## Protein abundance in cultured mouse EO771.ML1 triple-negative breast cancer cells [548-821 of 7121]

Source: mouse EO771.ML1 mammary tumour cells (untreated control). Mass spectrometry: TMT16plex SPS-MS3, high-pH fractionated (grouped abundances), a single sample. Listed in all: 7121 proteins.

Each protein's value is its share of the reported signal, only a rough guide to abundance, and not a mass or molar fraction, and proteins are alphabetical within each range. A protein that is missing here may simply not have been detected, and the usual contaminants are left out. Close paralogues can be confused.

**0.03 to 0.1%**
symbol,accession,description
Abce1,P61222,ATP-binding cassette sub-family E member 1
Acad9,Q8JZN5,"Complex I assembly factor ACAD9, mitochondrial"
Acads,Q07417,"Short-chain specific acyl-CoA dehydrogenase, mitochondrial"
Acot7,E9PYH2,Cytosolic acyl coenzyme A thioester hydrolase
Acsl1,D3Z041,Long-chain-fatty-acid--CoA ligase 1
Acsl4,Q9QUJ7,Long-chain-fatty-acid--CoA ligase 4
Adnp,Q9Z103,Activity-dependent neuroprotector homeobox protein
Adsl,P54822,Adenylosuccinate lyase
Afg3l2,Q3UDQ7,AAA domain-containing protein
Aifm1,Q9Z0X1,"Apoptosis-inducing factor 1, mitochondrial"
Ank3,G5E8K5,Ankyrin-3
Ankhd1,E9Q1M6,Ankyrin repeat and KH domain-containing 1
Anxa4,P97429,Annexin A4
Ap1b1,Q5SVG5,AP complex subunit beta
Ap3d1,O54774,AP-3 complex subunit delta-1
Aqr,Q8CFQ3,RNA helicase aquarius
Arcn1,Q5XJY5,Coatomer subunit delta
Arhgap5,B9EKC3,Rho GTPase activating protein 5
Asl,Q91YI0,Argininosuccinate lyase
Asph,A2AL85,Aspartyl/asparaginyl beta-hydroxylase
Atm,B9EHX4,Serine-protein kinase ATM
Atp13a1,Q9EPE9,Endoplasmic reticulum transmembrane helix translocase
Atp5f1,Q3TJD4,ATP synthase subunit b
Atp6v1a,P50516,V-type proton ATPase catalytic subunit A
Atp6v1c1,Q9Z1G3,V-type proton ATPase subunit C 1
Atxn10,P28658,Ataxin-10
Blmh,Q8R016,Bleomycin hydrolase
Bms1,Q3V0N4,Bms1-type G domain-containing protein
Brd4,Q9ESU6,Bromodomain-containing protein 4
Capg,Q3UJ44,Uncharacterized protein
Capn2,O08529,Calpain-2 catalytic subunit
Capzb,Q3TRH8,F-actin-capping protein subunit beta
Cavin2,Q63918,Caveolae-associated protein 2
Ccar1,Q8CH18,Cell division cycle and apoptosis regulator protein 1
Cdc27,A2A6Q5,Cell division cycle protein 27 homolog
Cdc42bpb,Q7TT50,Serine/threonine-protein kinase MRCK beta
Cdc5l,Q6A068,Cell division cycle 5-like protein
Cherp,Q8CGZ0,Calcium homeostasis endoplasmic reticulum protein
Cip2a,D3Z7B5,Protein CIP2A
Clasp1,E9Q6L0,CLIP-associating protein 1
Cnn2,Q543F3,Calponin
Crmp1,Q6P1J1,Crmp1 protein
Ctnnd1,P30999,Catenin delta-1
Ctr9,Q62018,RNA polymerase-associated protein CTR9 homolog
Ctsd,Q3U7P0,Peptidase A1 domain-containing protein
Cul1,Q9WTX6,Cullin-1
Cyb5r3,Q9DCN2,NADH-cytochrome b5 reductase 3
Cyp51a1,Q8K0C4,Lanosterol 14-alpha demethylase
Dab2,P98078,Disabled homolog 2
Ddx19a,Q61655,ATP-dependent RNA helicase DDX19A
Ddx23,D3Z0M9,DEAD (Asp-Glu-Ala-Asp) box polypeptide 23
Ddx39,Q3UVN0,RNA helicase
Dhx36,Q8VHK9,ATP-dependent DNA/RNA helicase DHX36
Diap1,E9PV41,Protein diaphanous homolog 1
Dnm1l,Q8K1M6,Dynamin-1-like protein
Dnm2,P39054,Dynamin-2
Efl1,Q8C0D5,Elongation factor-like GTPase 1
Eif2s3x,Q3UIJ2,Tr-type G domain-containing protein
Eif3c,Q8R1B4,Eukaryotic translation initiation factor 3 subunit C
Eif3l,Q8QZY1,Eukaryotic translation initiation factor 3 subunit L
Eif5,Q3TQR3,Eukaryotic translation initiation factor 5
Elavl1,Q8BM84,ELAV-like protein
Eml4,F8WJ93,Echinoderm microtubule-associated protein-like 4
Ep300,B2RWS6,Histone acetyltransferase p300
Exosc10,Q3UNK6,"Exosome component 10, isoform CRA_c"
Ezr,Q3UXR4,FERM domain-containing protein
FAM120A,Q6A0A9,Constitutive coactivator of PPAR-gamma-like protein 1
Fbl,Q3UJS2,Uncharacterized protein
Fdps,Q4FJN9,Fdps protein
Ftsj3,Q9DBE9,pre-rRNA 2'-O-ribose RNA methyltransferase FTSJ3
Fxr1,Q61584,RNA-binding protein FXR1
Gfm1,Q8K0D5,"Elongation factor G, mitochondrial"
Gfpt1,P47856,Glutamine--fructose-6-phosphate aminotransferase [isomerizing] 1
Glod4,Q9CPV4,Glyoxalase domain-containing protein 4
Gnas,P63094,Guanine nucleotide-binding protein G(s) subunit alpha isoforms short
Golga4,Q91VW5,Golgin subfamily A member 4
Gpd2,Q64521,"Glycerol-3-phosphate dehydrogenase, mitochondrial"
Gphn,A0JNY3,Molybdopterin molybdenumtransferase
Grpel1,Q99LP6,"GrpE protein homolog 1, mitochondrial"
Gsn,P13020,Gelsolin
Hbs1l,Q3TGM7,HBS1-like protein
Hcfc1,Q61191,Host cell factor 1
Hmgb2,P30681,High mobility group protein B2
Hmgcs1,Q8JZK9,"Hydroxymethylglutaryl-CoA synthase, cytoplasmic"
Hnrnpa0,Q9CX86,Heterogeneous nuclear ribonucleoprotein A0
Hnrnpa3,Q5FB19,Heterogeneous nuclear ribonucleoprotein A3
Hnrnph1,Q8C2Q7,Heterogeneous nuclear ribonucleoprotein H
Hnrnpul2,Q00PI9,Heterogeneous nuclear ribonucleoprotein U-like protein 2
Ide,F6RPJ9,Insulin-degrading enzyme
Ints3,A0A0G2JFJ6,Integrator complex subunit 3
Ipo4,Q8VI75,Importin-4
Ipo7,Q9EPL8,Importin-7
Ipo9,E9QKZ2,Importin-9
Itgav,P43406,Integrin alpha-V
Kif20b,Q80WE4,Kinesin-like protein KIF20B
Knl1,Q66JQ7,Outer kinetochore KNL1 complex subunit KNL1
Kpna2,Q52L97,Importin subunit alpha
Lasp1,Q543N3,"LIM and SH3 protein 1, isoform CRA_b"
Lgals3,Q3V471,Galectin
Lig1,Q3U4X8,DNA ligase
Lrrc40,A0A0R4J0W6,"Leucine rich repeat containing 40, isoform CRA_a"
Lrrc59,Q922Q8,Leucine-rich repeat-containing protein 59
Luc7l,Q9CYI4,Putative RNA-binding protein Luc7-like 1
Lyar,Q08288,Cell growth-regulating nucleolar protein
Magea13,Q99PA7,MAGE family member A13
Man2a1,P27046,Alpha-mannosidase 2
Matr3,Q6ZQ61,"MCG121979, isoform CRA_c"
Mcm4,P49717,DNA replication licensing factor MCM4
Mcm7,Q61881,DNA replication licensing factor MCM7
Mdc1,Q5PSV9,Mediator of DNA damage checkpoint protein 1
Metap2,O08663,Methionine aminopeptidase 2
Mta1,F8WHY8,Metastasis-associated protein MTA1
Myo18a,Q9JMH9,Unconventional myosin-XVIIIa
Myo1e,E9Q634,Unconventional myosin-Ie
Myo9b,E9PZW8,Unconventional myosin-IXb
Nap1l1,P28656,Nucleosome assembly protein 1-like 1
Ncapg,E9PWG6,"Non-SMC condensin I complex, subunit G"
Nckap1,P28660,Nck-associated protein 1
Nedd4,P46935,E3 ubiquitin-protein ligase NEDD4
Niban1,Q3UW53,Protein Niban 1
Nipbl,Q6KCD5,Nipped-B-like protein
Nnt,Q61941,"NAD(P) transhydrogenase, mitochondrial"
Notch2,O35516,Neurogenic locus notch homolog protein 2
Nrp2,Q3U5I8,Neuropilin
Nudcd3,B0FTY3,"NudC domain containing 3, isoform CRA_a"
Nup107,Q8BH74,Nuclear pore complex protein Nup107
Nup153,Q80WR0,Nucleoporin 153
Nup155,Q3UL43,Uncharacterized protein
Ogt,Q8CGY8,UDP-N-acetylglucosamine--peptide N-acetylglucosaminyltransferase 110 kDa subunit
Osbp,Q3B7Z2,Oxysterol-binding protein 1
Pabpc4,Q99LF8,Polyadenylate-binding protein
Paics,Q9DCL9,Bifunctional phosphoribosylaminoimidazole carboxylase/phosphoribosylaminoimidazole succinocarboxamide synthetase
Pak2,Q8CIN4,Serine/threonine-protein kinase PAK 2
Pals2,Q9JLB0,Protein PALS2
Pcm1,Q9R0L6,Pericentriolar material 1 protein
Pcyt2,A2ABY3,Ethanolamine-phosphate cytidylyltransferase
Pfas,Q5SUR0,Phosphoribosylformylglycinamidine synthase
Pfkl,P12382,"ATP-dependent 6-phosphofructokinase, liver type"
Pkn2,Q8BWW9,Serine/threonine-protein kinase N2
Plaa,P27612,Phospholipase A-2-activating protein
Plcb3,P51432,"1-phosphatidylinositol 4,5-bisphosphate phosphodiesterase beta-3"
Pls3,A0A1C7CYV0,Plastin-3
Plxnb2,B2RXS4,Plexin-B2
Pnn,Q3TUQ5,Pinin
Polr1e,Q3V1B9,"Polymerase (RNA) I polypeptide E, isoform CRA_b"
Polr2b,Q8CFI7,DNA-directed RNA polymerase II subunit RPB2
Ppa1,Q3UA53,Uncharacterized protein
Ppib,P24369,Peptidyl-prolyl cis-trans isomerase B
Ppm1g,Q61074,Protein phosphatase 1G
Ppp1ca,P62137,Serine/threonine-protein phosphatase PP1-alpha catalytic subunit
Ppp6r3,G5E8R4,"SAPS domain family, member 3, isoform CRA_c"
Prpf6,Q91YR7,Pre-mRNA-processing factor 6
Psap,Q3U8C4,Uncharacterized protein
Psip1,Q99JF8,PC4 and SFRS1-interacting protein
Psma6,Q9QUM9,Proteasome subunit alpha type-6
Psmd12,Q9D8W5,26S proteasome non-ATPase regulatory subunit 12
Psmd3,P14685,26S proteasome non-ATPase regulatory subunit 3
Psme1,P97371,Proteasome activator complex subunit 1
Rai14,Q9EP71,Ankycorbin
Ran,Q3ULW0,GTP-binding nuclear protein Ran
Rap1b,Q52L50,RAS related protein 1b
Rbm14,Q8C2Q3,RNA-binding protein 14
Rbm25,B2RY56,RNA-binding protein 25
Rdx,P26043,Radixin
Rpa1,Q5SWN2,Replication protein A subunit
Rpl13a,P19253,Large ribosomal subunit protein uL13
Rpl14,Q9CR57,Large ribosomal subunit protein eL14
Rpn1,Q91YQ5,Dolichyl-diphosphooligosaccharide--protein glycosyltransferase subunit 1
Rps25,A0A1L1SQA8,40S ribosomal protein S25
Rps8,P62242,Small ribosomal subunit protein eS8
Rrm1,P07742,Ribonucleoside-diphosphate reductase large subunit
Rsu1,Q01730,Ras suppressor protein 1
Rtcb,Q99LF4,RNA-splicing ligase RtcB homolog
Rtn4,Q99P72,Reticulon-4
Ruvbl2,Q9WTM5,RuvB-like 2
Sars,Q8C483,"Serine--tRNA ligase, cytoplasmic"
Sdha,Q8K2B3,"Succinate dehydrogenase [ubiquinone] flavoprotein subunit, mitochondrial"
Sept7,E9Q1G8,Septin 7
Slc25a24,Q8BMD8,Mitochondrial adenyl nucleotide antiporter SLC25A24
Smarca4,Q3TKT4,SWI/SNF-related matrix-associated actin-dependent regulator of chromatin subfamily A member 4
Smg1,Q8BKX6,Serine/threonine-protein kinase SMG1
Snrnp70,A2RS68,Small nuclear ribonucleoprotein 70 (U1)
Snrpd2,P62317,Small nuclear ribonucleoprotein Sm D2
Snx6,Q6P8X1,Sorting nexin-6
Srrt,Q99MR6,Serrate RNA effector molecule homolog
Srsf3,P84104,Serine/arginine-rich splicing factor 3
Ssb,Q564E6,"Sjogren syndrome antigen B, isoform CRA_a"
St13,Q3U8D2,TPR_REGION domain-containing protein
Stag2,O35638,Cohesin subunit SA-2
Strap,B2RUC7,Serine/threonine kinase receptor associated protein
Suclg2,Q9Z2I8,"Succinate--CoA ligase [GDP-forming] subunit beta, mitochondrial"
Sugt1,Q9CX34,Protein SGT1 homolog
Supt5h,O55201,Transcription elongation factor SPT5
Supt6h,Q62383,Transcription elongation factor SPT6
Tcerg1,Q8CGF7,Transcription elongation regulator 1
Thrap3,Q569Z6,Thyroid hormone receptor-associated protein 3
Timm44,O35857,Mitochondrial import inner membrane translocase subunit TIM44
Tnpo1,Q8BFY9,Transportin-1
Tp53bp1,P70399,TP53-binding protein 1
Trap1,Q922R9,Trap1 protein
Tubb5,P99024,Tubulin beta-5 chain
Txnl1,A0A498WGD8,Thioredoxin-like protein 1
U2af2,P26369,Splicing factor U2AF 65 kDa subunit
U2surp,Q6NV83,U2 snRNP-associated SURP motif-containing protein
Uap1l1,Q3TW96,UDP-N-acetylhexosamine pyrophosphorylase-like protein 1
Ube4b,Q9ES00,Ubiquitin conjugation factor E4 B
Umps,Q544K9,Uridine monophosphate synthetase
Usp14,Q9JMA1,Ubiquitin carboxyl-terminal hydrolase 14
Usp19,A0A0A6YWX1,Ubiquitin carboxyl-terminal hydrolase 19
Usp36,B1AQJ2,Ubiquitin carboxyl-terminal hydrolase 36
Usp47,A0A1L1SV73,Ubiquitin carboxyl-terminal hydrolase 47
Vat1,Q5RKP0,Vat1 protein
Vdac3,Q3TTN3,Uncharacterized protein
Vps13a,Q5H8C4,Intermembrane lipid transfer protein VPS13A
Washc2,Q6PGL7,WASH complex subunit 2
Washc5,Q8C2E7,WASH complex subunit 5
Wdr12,Q4V9X1,Ribosome biogenesis protein WDR12
Wdr43,Q6ZQL4,WD repeat-containing protein 43
Xpo7,Q9EPK7,Exportin-7
Ylpm1,D3YWX2,YLP motif-containing protein 1
Ywhaq,A3KML3,14-3-3 protein theta
Zw10,O54692,Centromere/kinetochore protein zw10 homolog
Zzef1,E9Q5W5,Zinc finger ZZ-type and EF-hand domain-containing protein 1

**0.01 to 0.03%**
gene,accession,protein_name
Abcc1,A5D6P3,"ATP-binding cassette, sub-family C (CFTR/MRP), member 1"
Ap1g1,Q8CBB7,AP-1 complex subunit gamma
Ascc3,E9PZJ8,Activating signal cointegrator 1 complex subunit 3
Atp2b1,G5E829,Plasma membrane calcium-transporting ATPase 1
Cab39,Q06138,Calcium-binding protein 39
Cmtr1,Q9DBC3,Cap-specific mRNA (nucleoside-2'-O-)-methyltransferase 1
Ctnna1,Q3TGQ3,Uncharacterized protein
Ddx10,Q80Y44,Probable ATP-dependent RNA helicase DDX10
Dhx29,Q6PGC1,ATP-dependent RNA helicase DHX29
Dnttip2,Q8R2M2,Deoxynucleotidyltransferase terminal-interacting protein 2
Elp1,Q7TT37,Elongator complex protein 1
Erap1,Q9EQH2,Endoplasmic reticulum aminopeptidase 1
Gcc2,Q8CHG3,GRIP and coiled-coil domain-containing protein 2
Gnl2,Q99LH1,Nucleolar GTP-binding protein 2
Hells,Q60848,Lymphocyte-specific helicase
Htatsf1,Q8BGC0,17S U2 SnRNP complex component HTATSF1
Ifrd1,P19182,Interferon-related developmental regulator 1
Ilf2,Q3UXI9,Uncharacterized protein
Kdm1a,A3KG93,Lysine-specific histone demethylase
Kif13b,E9Q4K7,Kinesin family member 13B
Kif23,E9Q5G3,Kinesin-like protein KIF23
Mapk1,Q3UF82,Mitogen-activated protein kinase
Mdh1,P14152,"Malate dehydrogenase, cytoplasmic"
Msh2,Q3TZI5,DNA mismatch repair protein
Naa50,Q6PGB6,N-alpha-acetyltransferase 50
Ncbp1,Q3UYV9,Nuclear cap-binding protein subunit 1
Nherf1,P70441,Na(+)/H(+) exchange regulatory cofactor NHE-RF1
Niban2,Q8R1F1,Protein Niban 2
Nop14,Q8R3N1,Nucleolar protein 14
Pafah1b1,Q5SW18,Platelet-activating factor acetylhydrolase IB subunit alpha
Phb1,P67778,Prohibitin 1
Psma3,Q9DCD8,Proteasome subunit alpha type
Psmc1,P62192,26S proteasome regulatory subunit 4
Rbm19,Q8R3C6,Probable RNA-binding protein 19
Rpl12,P35979,Large ribosomal subunit protein uL11
Rpl36,P47964,Large ribosomal subunit protein eL36
Rps11,P62281,Small ribosomal subunit protein uS17
Rps18,Q561N5,"MCG23000, isoform CRA_b"
Sart1,Q9Z315,U4/U6.U5 tri-snRNP-associated protein 1
Sdhb,Q9CQA3,"Succinate dehydrogenase [ubiquinone] iron-sulfur subunit, mitochondrial"
Sec24c,G3X972,"SEC24 related gene family, member C (S. cerevisiae), isoform CRA_a"
Septin11,Q8C1B7,Septin-11
Smarcc1,P97496,SWI/SNF complex subunit SMARCC1
Son,H9KV00,Protein SON
Tbl3,Q8C4J7,Transducin beta-like protein 3
Thada,A8C756,tRNA (32-2'-O)-methyltransferase regulator THADA
Tnpo3,Q6P2B1,Transportin-3
Tsr1,Q5SWD9,Pre-rRNA-processing protein TSR1 homolog
Usp8,A2AI52,Ubiquitin carboxyl-terminal hydrolase 8
Vwa8,Q8CC88,von Willebrand factor A domain-containing protein 8
Wdr75,Q3U821,WD repeat-containing protein 75